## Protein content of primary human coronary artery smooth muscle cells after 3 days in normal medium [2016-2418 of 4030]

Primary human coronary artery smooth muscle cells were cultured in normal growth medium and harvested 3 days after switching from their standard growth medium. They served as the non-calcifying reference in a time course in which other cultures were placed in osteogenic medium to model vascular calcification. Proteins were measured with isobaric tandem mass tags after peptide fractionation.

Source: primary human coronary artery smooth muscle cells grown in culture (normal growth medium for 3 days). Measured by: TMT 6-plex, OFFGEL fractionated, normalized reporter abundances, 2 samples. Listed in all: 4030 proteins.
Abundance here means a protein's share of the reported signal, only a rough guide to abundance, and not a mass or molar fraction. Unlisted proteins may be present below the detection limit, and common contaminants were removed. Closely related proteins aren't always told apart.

| Rank | Gene | Accession | Amount (ppm) | Detected in |
| --- | --- | --- | --- | --- |
| 2016 | STX4 | Q12846 | 93 | 2/2 |
| 2017 | PCBP1 | Q15365 | 93 | 2/2 |
| 2018 | AGO2 | Q9UKV8 | 93 | 2/2 |
| 2019 | ADGRL2 | O95490 | 92 | 2/2 |
| 2020 | PRKD1 | F8WBA3 | 92 | 2/2 |
| 2021 | KPNA6 | O60684 | 92 | 2/2 |
| 2022 | DKFZp667H197 | Q69YJ7 | 92 | 2/2 |
| 2023 | CTNNBL1 | A0A087WUB9 | 92 | 2/2 |
| 2024 | COPZ1 | F8VVA7 | 92 | 2/2 |
| 2025 | ANP32B | Q92688 | 92 | 2/2 |
| 2026 | SERPINB9 | P50453 | 92 | 2/2 |
| 2027 | ATP11C | Q8NB49 | 92 | 2/2 |
| 2028 | C4A | A0A0G2JPR0 | 92 | 2/2 |
| 2029 | TBK1 | Q9UHD2 | 92 | 2/2 |
| 2030 | GALNT7 | Q86SF2 | 92 | 2/2 |
| 2031 | CLPTM1L | Q96KA5 | 92 | 2/2 |
| 2032 | USE1 | Q9NZ43 | 92 | 2/2 |
| 2033 | B2R769 | B2R769 | 92 | 1/2 |
| 2034 | ARFGAP1 | Q8N6T3 | 92 | 2/2 |
| 2035 | PSM8 | X5CMJ9 | 91 | 2/2 |
| 2036 | MRPL39 | Q9NYK5 | 91 | 2/2 |
| 2037 | SUPT6H | Q7KZ85 | 91 | 2/2 |
| 2038 | TIMM13 | Q9Y5L4 | 91 | 2/2 |
| 2039 | IPO9 | Q96P70 | 91 | 2/2 |
| 2040 | B4DPC0 | B4DPC0 | 91 | 2/2 |
| 2041 | SPPL2A | Q8TCT8 | 91 | 2/2 |
| 2042 | MAP2K2 | P36507 | 91 | 2/2 |
| 2043 | B2RCJ6 | B2RCJ6 | 91 | 2/2 |
| 2044 | GSTT1 | P30711 | 91 | 2/2 |
| 2045 | SRP19 | P09132 | 90 | 2/2 |
| 2046 | GNA13 | A0A024R8M0 | 90 | 2/2 |
| 2047 | AGK | Q53H12 | 90 | 2/2 |
| 2048 | ATP6V1F | A4D1K0 | 90 | 2/2 |
| 2049 | ENOPH1 | Q9UHY7 | 90 | 2/2 |
| 2050 | LZTFL1 | Q9NQ48 | 90 | 2/2 |
| 2051 | B3KM97 | B3KM97 | 90 | 2/2 |
| 2052 | SP100 | P23497 | 90 | 2/2 |
| 2053 | NDEL1-PDGFRB | A0A1G4P1I6 | 90 | 2/2 |
| 2054 | CHMP1A | Q9HD42 | 90 | 2/2 |
| 2055 | DHRS4 | Q9BTZ2 | 90 | 2/2 |
| 2056 | SLTM | A0A024R5X3 | 90 | 2/2 |
| 2057 | MTMR6 | Q9Y217 | 90 | 2/2 |
| 2058 | NOSIP | Q9Y314 | 89 | 2/2 |
| 2059 | NOLC1 | A0A0A0MRM9 | 89 | 2/2 |
| 2060 | B2R856 | B2R856 | 89 | 2/2 |
| 2061 | FAF2 | Q96CS3 | 89 | 2/2 |
| 2062 | POLR2A | P24928 | 89 | 2/2 |
| 2063 | TIMP2 | P16035 | 89 | 2/2 |
| 2064 | HNRNPA0 | Q13151 | 89 | 2/2 |
| 2065 | EHBP1 | Q8NDI1 | 89 | 1/2 |
| 2066 | PCNA | P12004 | 89 | 2/2 |
| 2067 | GALNT1 | A0A024RC48 | 89 | 2/2 |
| 2068 | COBLL1 | Q53SF7 | 89 | 2/2 |
| 2069 | CPA4 | A4D1M3 | 89 | 2/2 |
| 2070 | IGF2BP1 | Q9NZI8 | 89 | 1/2 |
| 2071 | MRPS23 | Q9Y3D9 | 89 | 2/2 |
| 2072 | FAM91A1 | Q658Y4 | 89 | 2/2 |
| 2073 | PAK4 | A0A024R0J1 | 89 | 2/2 |
| 2074 | PLEKHO2 | Q8TD55 | 89 | 2/2 |
| 2075 | NUFIP2 | Q7Z417 | 89 | 2/2 |
| 2076 | A8K180 | A8K180 | 89 | 2/2 |
| 2077 | AP2S1 | X6R390 | 89 | 2/2 |
| 2078 | MIA2 | Q96PC5 | 89 | 2/2 |
| 2079 | MAN1A1 | P33908 | 89 | 2/2 |
| 2080 | DDRGK1 | Q96HY6 | 89 | 2/2 |
| 2081 | S100A8 | P05109 | 88 | 2/2 |
| 2082 | NASP | P49321 | 88 | 2/2 |
| 2083 | CASP3 | P42574 | 88 | 2/2 |
| 2084 | RGS10 | O43665 | 88 | 2/2 |
| 2085 | MAVS | Q7Z434 | 88 | 2/2 |
| 2086 | MID1 | A0A024RBV4 | 88 | 2/2 |
| 2087 | BTF3 | P20290 | 88 | 2/2 |
| 2088 | PIK3R4 | A0JP11 | 88 | 2/2 |
| 2089 | A8K940 | A8K940 | 88 | 2/2 |
| 2090 | B3KNI2 | B3KNI2 | 88 | 2/2 |
| 2091 | DNAJB1 | P25685 | 88 | 2/2 |
| 2092 | ATP6V1G1 | A0A024R883 | 88 | 2/2 |
| 2093 | I6NLS4 | I6NLS4 | 88 | 2/2 |
| 2094 | CZIB | Q9NWV4 | 88 | 2/2 |
| 2095 | GCLC | A0A2R8YEL6 | 87 | 2/2 |
| 2096 | IMPAD1 | A0A024R7W0 | 87 | 2/2 |
| 2097 | HARS2 | A0A2R8Y5P7 | 87 | 2/2 |
| 2098 | HEL-S-303 | V9HW44 | 87 | 2/2 |
| 2099 | CORO7-PAM16 | A0A0A6YYL4 | 87 | 2/2 |
| 2100 | VWA8 | A3KMH1 | 87 | 2/2 |
| 2101 | RBM8A | Q9Y5S9 | 87 | 2/2 |
| 2102 | LNPK | Q9C0E8 | 87 | 2/2 |
| 2103 | ASAP2 | O43150 | 87 | 2/2 |
| 2104 | SFXN1 | Q9H9B4 | 87 | 2/2 |
| 2105 | TSG101 | Q99816 | 87 | 2/2 |
| 2106 | NUP107 | P57740 | 87 | 2/2 |
| 2107 | TMX2 | Q9Y320 | 87 | 2/2 |
| 2108 | LPXN | O60711 | 87 | 1/2 |
| 2109 | KIAA1012 | A0A024RC31 | 87 | 2/2 |
| 2110 | TMA7 | Q9Y2S6 | 87 | 2/2 |
| 2111 | PEDS1-UBE2V1 | I3L0A0 | 86 | 2/2 |
| 2112 | AFG2A | Q8NB90 | 86 | 2/2 |
| 2113 | FAM50A | Q14320 | 86 | 2/2 |
| 2114 | NDUFAF2 | Q8N183 | 86 | 2/2 |
| 2115 | GPR107 | Q5VW38 | 86 | 2/2 |
| 2116 | RAC2 | A0A024R1P2 | 86 | 2/2 |
| 2117 | UBLCP1 | Q8WVY7 | 86 | 2/2 |
| 2118 | NPEPL1 | Q8NDH3 | 86 | 2/2 |
| 2119 | SLC16A3 | O15427 | 86 | 2/2 |
| 2120 | SCRN3 | Q0VDG5 | 86 | 2/2 |
| 2121 | VPS18 | A0A024R9R3 | 86 | 2/2 |
| 2122 | SNRPB2 | P08579 | 86 | 2/2 |
| 2123 | ANP32E | Q9BTT0 | 86 | 2/2 |
| 2124 | CCDC50 | Q8IVM0 | 86 | 2/2 |
| 2125 | YME1L1 | Q96TA2 | 86 | 2/2 |
| 2126 | A8K249 | A8K249 | 86 | 2/2 |
| 2127 | DPYSL4 | O14531 | 85 | 2/2 |
| 2128 | CELF1 | G5EA30 | 85 | 2/2 |
| 2129 | CRABP2 | P29373 | 85 | 2/2 |
| 2130 | L3HYPDH | Q96EM0 | 85 | 2/2 |
| 2131 | KIAA0427 | A0A024R259 | 85 | 2/2 |
| 2132 | ARHGAP5 | A0A2X0SYS0 | 85 | 2/2 |
| 2133 | ZBTB8OS | A8K0B5 | 85 | 2/2 |
| 2134 | ITGB3 | L7UUZ7 | 85 | 2/2 |
| 2135 | SRSF9 | Q13242 | 85 | 2/2 |
| 2136 | NUP88 | Q99567 | 85 | 2/2 |
| 2137 | B3KN55 | B3KN55 | 85 | 2/2 |
| 2138 | STX3 | Q13277 | 85 | 2/2 |
| 2139 | B3KQB4 | B3KQB4 | 85 | 2/2 |
| 2140 | GRN | P28799 | 85 | 2/2 |
| 2141 | PTCD3 | Q96EY7 | 85 | 2/2 |
| 2142 | LSG1 | Q9H089 | 85 | 2/2 |
| 2143 | RBM39 | Q14498 | 84 | 2/2 |
| 2144 | COPG2 | Q9UBF2 | 84 | 2/2 |
| 2145 | YLPM1 | P49750 | 84 | 2/2 |
| 2146 | GOLGA1 | A0A024R869 | 84 | 2/2 |
| 2147 | IFT27 | Q9BW83 | 84 | 2/2 |
| 2148 | ACOX1 | A0A024R8L7 | 84 | 2/2 |
| 2149 | PPP1R9B | Q96SB3 | 84 | 2/2 |
| 2150 | CLCC1 | Q96S66 | 84 | 2/2 |
| 2151 | APOOL | A0A087WYF7 | 84 | 2/2 |
| 2152 | MACROH2A2 | Q9P0M6 | 84 | 2/2 |
| 2153 | ATG5 | A9UGY9 | 84 | 2/2 |
| 2154 | PSMB2 | P49721 | 84 | 2/2 |
| 2155 | SNW1 | Q13573 | 84 | 2/2 |
| 2156 | GTF2I | P78347 | 84 | 2/2 |
| 2157 | NDUFB6 | O95139 | 83 | 2/2 |
| 2158 | ABI1 | Q8IZP0 | 83 | 2/2 |
| 2159 | TM9SF4 | Q92544 | 83 | 2/2 |
| 2160 | MRPL46 | Q9H2W6 | 83 | 2/2 |
| 2161 | PYM1 | Q9BRP8 | 83 | 2/2 |
| 2162 | OS9 | Q13438 | 83 | 2/2 |
| 2163 | BCL2L13 | Q9BXK5 | 83 | 2/2 |
| 2164 | ADGRE5 | P48960 | 83 | 2/2 |
| 2165 | GNPDA2 | Q8TDQ7 | 83 | 2/2 |
| 2166 | Q59ED5 | Q59ED5 | 83 | 2/2 |
| 2167 | TPMT | P51580 | 83 | 2/2 |
| 2168 | LOC392647 | A4D198 | 83 | 2/2 |
| 2169 | DHRS7 | Q9Y394 | 82 | 2/2 |
| 2170 | ATIII-R2 | A0A2S0BDD1 | 82 | 2/2 |
| 2171 | ARHGEF10 | O15013 | 82 | 2/2 |
| 2172 | HDGFRP3 | A0A024R216 | 82 | 2/2 |
| 2173 | SNX18 | Q96RF0 | 82 | 2/2 |
| 2174 | TFAM | E5KSU5 | 82 | 2/2 |
| 2175 | WASF2 | Q9Y6W5 | 82 | 2/2 |
| 2176 | RCC2 | A0A024RAC5 | 82 | 2/2 |
| 2177 | GPAT4 | Q86UL3 | 82 | 2/2 |
| 2178 | OSBPL9 | Q96SU4 | 82 | 2/2 |
| 2179 | NDUFS5 | Q6IBA0 | 82 | 2/2 |
| 2180 | UBE4A | Q14139 | 82 | 2/2 |
| 2181 | LAMTOR5 | O43504 | 82 | 2/2 |
| 2182 | A8K800 | A8K800 | 82 | 2/2 |
| 2183 | RNF214 | Q8ND24 | 82 | 2/2 |
| 2184 | PDCD6 | O75340 | 82 | 2/2 |
| 2185 | TMEM263 | Q8WUH6 | 82 | 2/2 |
| 2186 | B3KNC3 | B3KNC3 | 82 | 2/2 |
| 2187 | UBR1 | Q8IWV7 | 81 | 2/2 |
| 2188 | RAB8B | Q92930 | 81 | 2/2 |
| 2189 | KPNA1 | P52294 | 81 | 2/2 |
| 2190 | ZC3HC1 | Q86WB0 | 81 | 2/2 |
| 2191 | POGLUT1 | Q8NBL1 | 81 | 2/2 |
| 2192 | HRAS | X5D945 | 81 | 2/2 |
| 2193 | HMGB2 | P26583 | 81 | 2/2 |
| 2194 | QKI | Q96PU8 | 81 | 2/2 |
| 2195 | DIS3 | Q9Y2L1 | 81 | 2/2 |
| 2196 | ACTBL2 | Q562R1 | 81 | 2/2 |
| 2197 | B2RAH2 | B2RAH2 | 81 | 2/2 |
| 2198 | MAGOH | P61326 | 81 | 2/2 |
| 2199 | ARHGAP12 | Q1RLN5 | 81 | 2/2 |
| 2200 | RAB5A | A0A024R2K1 | 81 | 2/2 |
| 2201 | GABARAPL1 | Q9H0R8 | 80 | 2/2 |
| 2202 | UBE2J1 | Q9Y385 | 80 | 2/2 |
| 2203 | HNMT | P50135 | 80 | 2/2 |
| 2204 | ILVBL | A1L0T0 | 80 | 2/2 |
| 2205 | Q59EB2 | Q59EB2 | 80 | 2/2 |
| 2206 | DNAJC11 | Q9NVH1 | 80 | 2/2 |
| 2207 | DHCR24 | Q15392 | 80 | 2/2 |
| 2208 | HMBS | P08397 | 80 | 2/2 |
| 2209 | STK26 | B4E0Y9 | 80 | 2/2 |
| 2210 | TOMM40 | O96008 | 80 | 2/2 |
| 2211 | PGRMC2 | O15173 | 80 | 2/2 |
| 2212 | TOR1A | B4DGM9 | 80 | 2/2 |
| 2213 | FDXR | A0A0A0MSZ4 | 80 | 2/2 |
| 2214 | ABCF3 | Q9NUQ8 | 80 | 2/2 |
| 2215 | GPX7 | Q96SL4 | 80 | 1/2 |
| 2216 | CSNK2B | Q5SRQ6 | 80 | 2/2 |
| 2217 | DOCK11 | A6NIW2 | 80 | 1/2 |
| 2218 | RTN3 | A0A024R5C4 | 80 | 2/2 |
| 2219 | GLO1 | Q04760 | 80 | 2/2 |
| 2220 | HLA-C | P10321 | 80 | 2/2 |
| 2221 | MRPS2 | A0A024R8D4 | 80 | 2/2 |
| 2222 | LIMD1 | Q9UGP4 | 80 | 2/2 |
| 2223 | NUP205 | Q92621 | 79 | 2/2 |
| 2224 | ABHD14A-ACY1 | A0A1B0GW23 | 79 | 2/2 |
| 2225 | SLC30A9 | A0A024R9W8 | 79 | 2/2 |
| 2226 | B3KMB9 | B3KMB9 | 79 | 2/2 |
| 2227 | SYNJ2 | O15056 | 79 | 2/2 |
| 2228 | TBC1D17 | Q9HA65 | 79 | 2/2 |
| 2229 | PLIN2 | Q99541 | 79 | 2/2 |
| 2230 | SELENOF | O60613 | 79 | 2/2 |
| 2231 | PEPD | J3K000 | 79 | 2/2 |
| 2232 | CDH6 | P55285 | 79 | 2/2 |
| 2233 | MRPL1 | Q9BYD6 | 79 | 2/2 |
| 2234 | RIPK2 | A0A0S2Z4Z8 | 79 | 2/2 |
| 2235 | HNRPLL | A0A0S2Z5U3 | 79 | 2/2 |
| 2236 | A8K9B9 | A8K9B9 | 79 | 2/2 |
| 2237 | TMPO | P42166 | 79 | 2/2 |
| 2238 | RBM4 | Q9BWF3 | 79 | 2/2 |
| 2239 | LUC7L3 | O95232 | 79 | 2/2 |
| 2240 | ARMC1 | Q9NVT9 | 78 | 2/2 |
| 2241 | UFC1 | Q9Y3C8 | 78 | 2/2 |
| 2242 | STXBP5 | Q5T5C0 | 78 | 2/2 |
| 2243 | FAM98B | Q52LJ0 | 78 | 2/2 |
| 2244 | hCG_2002731 | A0A024QZR3 | 78 | 2/2 |
| 2245 | REPS1 | Q96D71 | 78 | 2/2 |
| 2246 | DCN | P07585 | 78 | 2/2 |
| 2247 | COL14A1 | Q05707 | 78 | 2/2 |
| 2248 | PRPF4B | A0A024QZY5 | 78 | 2/2 |
| 2249 | CEBPZ | Q03701 | 78 | 2/2 |
| 2250 | FHIP2A | Q5W0V3 | 78 | 2/2 |
| 2251 | NIFK | Q9BYG3 | 78 | 2/2 |
| 2252 | ANKRD13A | Q8IZ07 | 78 | 2/2 |
| 2253 | NCLN | Q969V3 | 78 | 2/2 |
| 2254 | RAB24 | Q969Q5 | 78 | 2/2 |
| 2255 | B4E2A6 | B4E2A6 | 77 | 2/2 |
| 2256 | B3KNS8 | B3KNS8 | 77 | 2/2 |
| 2257 | SEPHS1 | P49903 | 77 | 2/2 |
| 2258 | MCCC1 | A0A0S2Z693 | 77 | 2/2 |
| 2259 | Q7Z528 | Q7Z528 | 77 | 2/2 |
| 2260 | EVI5 | O60447 | 77 | 2/2 |
| 2261 | TANC1 | Q9C0D5 | 77 | 2/2 |
| 2262 | MRPL17 | Q9NRX2 | 77 | 2/2 |
| 2263 | DENND4C | Q5VZ89 | 77 | 2/2 |
| 2264 | A8K4T6 | A8K4T6 | 77 | 2/2 |
| 2265 | LAMTOR3 | Q9UHA4 | 77 | 2/2 |
| 2266 | SAFB2 | Q14151 | 77 | 2/2 |
| 2267 | CASP4 | P49662 | 77 | 2/2 |
| 2268 | OXR1 | Q8N573 | 77 | 1/2 |
| 2269 | BCAS2 | B2R7W3 | 77 | 2/2 |
| 2270 | SMC4 | Q9NTJ3 | 77 | 2/2 |
| 2271 | EML1 | O00423 | 76 | 2/2 |
| 2272 | SNAP29 | O95721 | 76 | 2/2 |
| 2273 | SRSF2 | Q01130 | 76 | 2/2 |
| 2274 | BUB3 | O43684 | 76 | 2/2 |
| 2275 | FAM210A | Q96ND0 | 76 | 2/2 |
| 2276 | ADAM17 | P78536 | 76 | 2/2 |
| 2277 | CYC1 | P08574 | 76 | 2/2 |
| 2278 | LRRC57 | Q8N9N7 | 76 | 2/2 |
| 2279 | PIN4 | Q9Y237 | 76 | 2/2 |
| 2280 | ATL1 | A0A0S2Z5B0 | 76 | 2/2 |
| 2281 | ACTL6A | O96019 | 76 | 2/2 |
| 2282 | THOC2 | Q8NI27 | 76 | 2/2 |
| 2283 | PIEZO1 | Q92508 | 76 | 2/2 |
| 2284 | GOLM1 | Q8NBJ4 | 75 | 2/2 |
| 2285 | METAP1 | P53582 | 75 | 2/2 |
| 2286 | A8K4U4 | A8K4U4 | 75 | 2/2 |
| 2287 | ABCA6 | Q8N139 | 75 | 2/2 |
| 2288 | ELN | E7ENM0 | 75 | 1/2 |
| 2289 | ATP1B1 | P05026 | 75 | 2/2 |
| 2290 | SEC22B | I1VE18 | 75 | 2/2 |
| 2291 | MTX2 | O75431 | 75 | 2/2 |
| 2292 | CCZ1B | P86790 | 75 | 2/2 |
| 2293 | LEMD3 | Q9Y2U8 | 75 | 2/2 |
| 2294 | UCC1 | A4D1W8 | 75 | 2/2 |
| 2295 | WDR3 | Q9UNX4 | 75 | 2/2 |
| 2296 | MRPS22 | P82650 | 75 | 2/2 |
| 2297 | PFAS | A8K8N7 | 75 | 2/2 |
| 2298 | FOCAD | Q5VW36 | 75 | 2/2 |
| 2299 | FMNL2 | Q96PY5 | 75 | 2/2 |
| 2300 | CERT1 | Q9Y5P4 | 75 | 2/2 |
| 2301 | CSRP2 | A0A024RBB5 | 75 | 2/2 |
| 2302 | MTHFD2 | P13995 | 75 | 2/2 |
| 2303 | COMMD3-BMI1 | R4GMX3 | 74 | 2/2 |
| 2304 | SLC35B2 | Q8TB61 | 74 | 2/2 |
| 2305 | SPCS1 | Q9Y6A9 | 74 | 2/2 |
| 2306 | EPS8L2 | Q9H6S3 | 74 | 2/2 |
| 2307 | EML2 | O95834 | 74 | 2/2 |
| 2308 | B3KP83 | B3KP83 | 74 | 2/2 |
| 2309 | SLC4A7 | H7C3C4 | 74 | 2/2 |
| 2310 | COX4NB | Q53Y03 | 74 | 2/2 |
| 2311 | WDR57 | A0MNP2 | 74 | 2/2 |
| 2312 | CRYZL1 | O95825 | 74 | 2/2 |
| 2313 | ATAD1 | Q8NBU5 | 74 | 2/2 |
| 2314 | A0A140VK54 | A0A140VK54 | 74 | 2/2 |
| 2315 | PCK2 | A0A0S2Z430 | 74 | 2/2 |
| 2316 | NMT2 | Q5VUC7 | 74 | 2/2 |
| 2317 | B2RDK5 | B2RDK5 | 74 | 2/2 |
| 2318 | ARHGEF12 | A0A2X0SFF5 | 74 | 2/2 |
| 2319 | SRSF11 | Q05519 | 74 | 2/2 |
| 2320 | MRPS7 | J3QLS3 | 73 | 2/2 |
| 2321 | LCLAT1 | Q6UWP7 | 73 | 2/2 |
| 2322 | CCDC22 | O60826 | 73 | 2/2 |
| 2323 | PAF1 | A0A024R0H6 | 73 | 2/2 |
| 2324 | B3KPC7 | B3KPC7 | 73 | 2/2 |
| 2325 | GSTZ1 | G3V4T6 | 73 | 2/2 |
| 2326 | A8KA19 | A8KA19 | 72 | 2/2 |
| 2327 | GSTT2 | G9J6Q4 | 72 | 1/2 |
| 2328 | WIPI1 | A0A024R8L5 | 72 | 2/2 |
| 2329 | SFRS4 | A8K644 | 72 | 2/2 |
| 2330 | DPY19L1 | A0A1B0GW05 | 72 | 2/2 |
| 2331 | B3KQK4 | B3KQK4 | 72 | 2/2 |
| 2332 | VAV2 | P52735 | 72 | 2/2 |
| 2333 | HEATR5A | F5H619 | 72 | 2/2 |
| 2334 | RRP9 | O43818 | 72 | 2/2 |
| 2335 | B2RE64 | B2RE64 | 71 | 2/2 |
| 2336 | MAPKAPK2 | P49137 | 71 | 2/2 |
| 2337 | MAGED1 | A0A024R254 | 71 | 2/2 |
| 2338 | PTP4A2 | Q12974 | 71 | 2/2 |
| 2339 | ATP9A | O75110 | 71 | 2/2 |
| 2340 | C7orf24 | A0A090N7V5 | 71 | 2/2 |
| 2341 | TMEM87B | Q96K49 | 71 | 2/2 |
| 2342 | TAOK3 | Q9H2K8 | 71 | 2/2 |
| 2343 | TNRC5 | A0A024RD07 | 71 | 2/2 |
| 2344 | BMS1 | Q14692 | 71 | 2/2 |
| 2345 | WASHC2A | Q641Q2 | 71 | 2/2 |
| 2346 | CDCrel-1 | Q99648 | 71 | 2/2 |
| 2347 | TMEM181 | Q9P2C4 | 71 | 2/2 |
| 2348 | FMR1 | X5D907 | 71 | 2/2 |
| 2349 | FNBP1L | S4R347 | 71 | 2/2 |
| 2350 | PLD3 | A0A024R0Q4 | 70 | 2/2 |
| 2351 | SMU1 | A0MNN4 | 70 | 2/2 |
| 2352 | TCEA1 | A0A1W2PPZ5 | 70 | 2/2 |
| 2353 | SSBP1 | A4D1U3 | 70 | 2/2 |
| 2354 | RPL22L1 | H0Y8C2 | 70 | 1/2 |
| 2355 | RBM14 | A0A0S2Z4Z0 | 70 | 2/2 |
| 2356 | ENDOD1 | O94919 | 70 | 2/2 |
| 2357 | TMF1 | P82094 | 70 | 1/2 |
| 2358 | CORO2B | Q9UQ03 | 70 | 2/2 |
| 2359 | B3KQM6 | B3KQM6 | 70 | 2/2 |
| 2360 | ANKRD17 | O75179 | 70 | 2/2 |
| 2361 | UTP11 | Q9Y3A2 | 70 | 2/2 |
| 2362 | NID2 | Q14112 | 70 | 1/2 |
| 2363 | SENP3 | Q9H4L4 | 69 | 2/2 |
| 2364 | TAF15 | Q92804 | 69 | 2/2 |
| 2365 | WDR18 | Q9BV38 | 69 | 2/2 |
| 2366 | TATDN1 | E5RG17 | 69 | 2/2 |
| 2367 | PPM1A | A0A024R6A5 | 69 | 2/2 |
| 2368 | SEH1L | Q96EE3 | 69 | 2/2 |
| 2369 | STK25 | A0A024R4B2 | 69 | 2/2 |
| 2370 | RRP1B | Q14684 | 69 | 2/2 |
| 2371 | DDB2 | Q92466 | 69 | 2/2 |
| 2372 | CPQ | Q9Y646 | 69 | 2/2 |
| 2373 | UTP14A | Q9BVJ6 | 69 | 2/2 |
| 2374 | B3KMV8 | B3KMV8 | 69 | 2/2 |
| 2375 | DAZAP1 | A0A0S2Z569 | 69 | 2/2 |
| 2376 | HBEBP2BPA | Q1HDL3 | 69 | 2/2 |
| 2377 | HCCS | A0A024RBY9 | 69 | 2/2 |
| 2378 | LAMA4 | Q16363 | 69 | 2/2 |
| 2379 | NUMB | P49757 | 68 | 2/2 |
| 2380 | B2R4M6 | B2R4M6 | 68 | 2/2 |
| 2381 | B2R5V0 | B2R5V0 | 68 | 2/2 |
| 2382 | SART1 | O43290 | 68 | 2/2 |
| 2383 | PRRC2B | Q5JSZ5 | 68 | 2/2 |
| 2384 | SAMD9L | Q8IVG5 | 68 | 2/2 |
| 2385 | APOBEC3C | Q9NRW3 | 68 | 2/2 |
| 2386 | EEFSEC | P57772 | 68 | 2/2 |
| 2387 | LZIC | Q8WZA0 | 68 | 2/2 |
| 2388 | GEMIN5 | Q8TEQ6 | 68 | 2/2 |
| 2389 | CAMSAP2 | Q08AD1 | 68 | 2/2 |
| 2390 | NT5DC3 | Q86UY8 | 68 | 2/2 |
| 2391 | NDUFAF7 | Q7L592 | 68 | 2/2 |
| 2392 | ALG2 | Q9H553 | 68 | 2/2 |
| 2393 | PLD1 | Q13393 | 68 | 2/2 |
| 2394 | CAVIN3 | Q969G5 | 68 | 2/2 |
| 2395 | COMMD4 | Q9H0A8 | 68 | 2/2 |
| 2396 | B2R5S3 | B2R5S3 | 67 | 2/2 |
| 2397 | PROSC | D3DSW3 | 67 | 2/2 |
| 2398 | PGM2L1 | Q6PCE3 | 67 | 2/2 |
| 2399 | SLC38A2 | A0A024R0W3 | 67 | 2/2 |
| 2400 | GNE | Q6QNY5 | 67 | 2/2 |
| 2401 | CD55 | H7BY55 | 67 | 2/2 |
| 2402 | TSN | Q15631 | 67 | 2/2 |
| 2403 | SMARCA2 | F6VDE0 | 67 | 2/2 |
| 2404 | ANTXR2 | P58335 | 67 | 2/2 |
| 2405 | NQO2 | A0A024QZT9 | 67 | 2/2 |
| 2406 | SNCG | Q6FHG5 | 67 | 2/2 |
| 2407 | SRGAP2 | O75044 | 67 | 2/2 |
| 2408 | C6orf203 | A0A0D9SEI0 | 67 | 2/2 |
| 2409 | DAK | A0A024R529 | 67 | 2/2 |
| 2410 | RNF13 | O43567 | 67 | 2/2 |
| 2411 | MTCH1 | Q8IW90 | 67 | 2/2 |
| 2412 | RPA1 | P27694 | 66 | 2/2 |
| 2413 | RPL36 | Q9Y3U8 | 66 | 2/2 |
| 2414 | IDI1 | Q13907 | 66 | 2/2 |
| 2415 | HIP1 | O00291 | 66 | 2/2 |
| 2416 | TRAPPC4 | E9PN70 | 66 | 2/2 |
| 2417 | PRKAB2 | O43741 | 66 | 2/2 |
| 2418 | A8K5C5 | A8K5C5 | 66 | 2/2 |